# Escherichia coli BW25113 argR deletion versus wild type in M9 glucose with L-arginine

Wild-type E. coli BW25113 and an argR deletion mutant were grown in M9 glucose medium supplemented with L-arginine, and whole-cell proteomes were compared. In wild type, external arginine activates the repressor ArgR, which switches off the arginine biosynthesis genes. Without ArgR, these genes cannot be repressed.

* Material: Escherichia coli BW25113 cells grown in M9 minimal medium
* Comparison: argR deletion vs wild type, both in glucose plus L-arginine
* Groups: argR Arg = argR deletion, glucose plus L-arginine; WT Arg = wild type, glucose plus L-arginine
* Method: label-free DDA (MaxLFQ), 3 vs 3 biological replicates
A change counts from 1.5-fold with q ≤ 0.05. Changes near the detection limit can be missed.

Of 1496 proteins tested, 64 were higher and 23 lower in “argR Arg” than in “WT Arg”.

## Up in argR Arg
Symbol	Description	Fold
argB	Acetylglutamate kinase	3400-fold
argI	Ornithine carbamoyltransferase subunit I	2300-fold
argF	Ornithine carbamoyltransferase subunit F	310-fold
argC	N-acetyl-gamma-glutamyl-phosphate reductase	210-fold
artJ	ABC transporter arginine-binding protein 1	80-fold
argH	Argininosuccinate lyase	65-fold
argG	Argininosuccinate synthase	38-fold
argD	Acetylornithine/succinyldiaminopimelate aminotransferase	21-fold
argE	Acetylornithine deacetylase	19-fold
gadA	Glutamate decarboxylase alpha	18-fold
slp	Outer membrane protein Slp	6-fold
yciF	Protein YciF	5.5-fold
hdeB	Acid stress chaperone HdeB	4.6-fold
hisJ	Histidine-binding periplasmic protein	4.4-fold
hdeA	Acid stress chaperone HdeA	3.4-fold
osmC	Peroxiredoxin OsmC	2.6-fold
moaB	Molybdenum cofactor biosynthesis protein B	2.3-fold
hisC	Histidinol-phosphate aminotransferase	2.3-fold
metB	Cystathionine gamma-synthase	2.2-fold
ydiH	Uncharacterized protein YdiH	2.2-fold
yghA	Uncharacterized oxidoreductase YghA	2.1-fold
sra	Stationary-phase-induced ribosome-associated protein	2.1-fold
hisH	Imidazole glycerol phosphate synthase subunit HisH	2-fold
hisG	ATP phosphoribosyltransferase	2-fold
hisD	Histidinol dehydrogenase	2-fold
talA	Transaldolase A	2-fold
hdhA	7alpha-hydroxysteroid dehydrogenase	2-fold
osmY	Osmotically-inducible protein Y	2-fold
dadA	D-amino acid dehydrogenase	1.9-fold
moaE	Molybdopterin synthase catalytic subunit	1.9-fold
hisF	Imidazole glycerol phosphate synthase subunit HisF	1.9-fold
erfK	Probable L,D-transpeptidase ErfK/SrfK	1.9-fold
curA	NADPH-dependent curcumin reductase	1.9-fold
hisB	Histidine biosynthesis bifunctional protein HisB	1.8-fold
hisA	1-(5-phosphoribosyl)-5-[(5-phosphoribosylamino)methylideneamino] imidazole-4-carboxamide isomerase	1.8-fold
carA	Carbamoyl phosphate synthase small chain	1.8-fold
ybgS	Uncharacterized protein YbgS	1.8-fold
wrbA	NAD(P)H dehydrogenase (quinone)	1.8-fold
yafV	Omega-amidase YafV	1.8-fold
ahr	Aldehyde reductase Ahr	1.8-fold
artP	Arginine transport ATP-binding protein ArtP	1.8-fold
yqjG	Glutathionyl-hydroquinone reductase YqjG	1.8-fold
ynhG	Probable L,D-transpeptidase YnhG	1.8-fold
ycaC	Probable hydrolase YcaC	1.8-fold
hcxA	Hydroxycarboxylate dehydrogenase A	1.8-fold
metAS	Homoserine O-succinyltransferase	1.8-fold
entB	Enterobactin synthase component B	1.8-fold
hisP	Histidine/lysine/arginine/ornithine transport ATP-binding protein HisP	1.8-fold
ivy	Inhibitor of vertebrate lysozyme	1.8-fold
fepA	Ferrienterobactin receptor	1.7-fold
moaD	Molybdopterin synthase sulfur carrier subunit	1.7-fold
dkgA	Methylglyoxal reductase DkgA	1.6-fold
yedP	Mannosyl-3-phosphoglycerate phosphatase	1.6-fold
yahO	Uncharacterized protein YahO	1.6-fold
gstA	Glutathione S-transferase GstA	1.6-fold
qorA	Quinone oxidoreductase 1	1.6-fold
pdxI	Pyridoxine 4-dehydrogenase	1.6-fold
sufS	Cysteine desulfurase	1.6-fold
entE	Enterobactin synthase component E	1.5-fold
yccJ	Uncharacterized protein YccJ	1.5-fold
elaB	Protein ElaB	1.5-fold

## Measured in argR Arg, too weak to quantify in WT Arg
Gene name	Name	Replicates detected
fliC	Flagellin	3/3
xynR	HTH-type transcriptional regulator XynR	3/3
gadC	Glutamate/gamma-aminobutyrate antiporter	3/3

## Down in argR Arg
Gene name	Description	Fold
borD	Prophage lipoprotein Bor homolog	4.5-fold
stpA	DNA-binding protein StpA	4.3-fold
cusA	Cation efflux system protein CusA	3.6-fold
cusB	Cation efflux system protein CusB	3.6-fold
sbp	Sulfate-binding protein	2.8-fold
dps	DNA protection during starvation protein	2.7-fold
rplW	Large ribosomal subunit protein uL23	2.7-fold
cusR	Transcriptional regulatory protein CusR	2.5-fold
cusF	Cation efflux system protein CusF	2.4-fold
cusC	Cation efflux system protein CusC	2.4-fold
aroF	Phospho-2-dehydro-3-deoxyheptonate aldolase, Tyr-sensitive	2-fold
gntT	High-affinity gluconate transporter	2-fold
thrB	Homoserine kinase	1.9-fold
mepS	Murein DD-endopeptidase MepS/Murein LD-carboxypeptidase	1.9-fold
yejL	UPF0352 protein YejL	1.9-fold
gatB	PTS system galactitol-specific EIIB component	1.8-fold
livK	Leucine-specific-binding protein	1.8-fold
livF	High-affinity branched-chain amino acid transport ATP-binding protein LivF	1.8-fold
tyrA	T-protein	1.7-fold
iscU	Iron-sulfur cluster assembly scaffold protein IscU	1.7-fold
mioC	Protein MioC	1.6-fold
upp	Uracil phosphoribosyltransferase	1.6-fold

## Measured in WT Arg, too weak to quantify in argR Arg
Gene name	Name	Replicates detected
mprA	Transcriptional repressor MprA	3/3

The very large increases in ArgB, ArgI, ArgF and ArgC arise because wild-type cells given arginine repress these enzymes to barely detectable levels. The acid-resistance proteins GadA, HdeA and HdeB also rise. The Cus copper efflux proteins (CusA, CusB, CusC, CusF, CusR) are lower in the mutant, and flagellin was detected only in the mutant, which may reflect strain differences.